Gallus gallus SLC2A1, Solute carrier family 2, facilitated glucose transporter member 1

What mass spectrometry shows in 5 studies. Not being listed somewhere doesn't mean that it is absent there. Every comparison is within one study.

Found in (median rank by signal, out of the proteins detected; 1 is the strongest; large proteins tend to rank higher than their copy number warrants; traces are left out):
- midbrain — #1200 of 5800 (1 study)
- brain — #1400 of 6300 (1 study)
- DF-1 cells (Gallus gallus with Infectious bursal disease virus) — #1500 of 2900 (1 study)
- chondrogenic micromass culture — #2300 of 5900 (1 study)
- DF-1 cells — #1800 of 2800 (1 study)
- DT40 cells — #3000 of 6100 (1 study)

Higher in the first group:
- day 15 vs day 1 of chondrogenic culture, in chondrogenic micromass cultures from chicken embryonic limb bud chondroprogenitor cells: 2.3x (n=3)